# ymdB 2',3'-cyclic-nucleotide 2'-phosphodiesterase in Bacillus subtilis

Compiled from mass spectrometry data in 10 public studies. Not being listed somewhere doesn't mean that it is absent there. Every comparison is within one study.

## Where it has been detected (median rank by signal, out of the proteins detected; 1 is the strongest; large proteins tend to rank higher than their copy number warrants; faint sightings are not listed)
* cultured cells: rank 480 of 1700 (7 studies, 390 to 840)
* spores: rank 590 of 1800 (1 study)
* pellicle biofilm: rank 730 of 2500 (1 study)
* spores and germinating cells: rank 670 of 1500 (1 study)

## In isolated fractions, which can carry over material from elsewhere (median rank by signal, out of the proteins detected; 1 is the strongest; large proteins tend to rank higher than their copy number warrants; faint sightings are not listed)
* cultured cells, soluble fraction: rank 460 of 1700 (1 study)

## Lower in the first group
* Bacillus subtilis PY79 wild-type cells; 3% ethanol (60 min) vs untreated: 1.5x (n=3)
* Bacillus subtilis PY79 cells with stop codons in rsbRA and rsbS and deletion of other stressosome components; 3% ethanol (60 min) vs untreated, in rsbRA/rsbS stop-codon strain: 1.5x (n=3)
* Bacillus subtilis cultures grown in LB medium at 37 °C; 60 min at 54 °C vs before heat shock, wild type: 1.9x (n=3)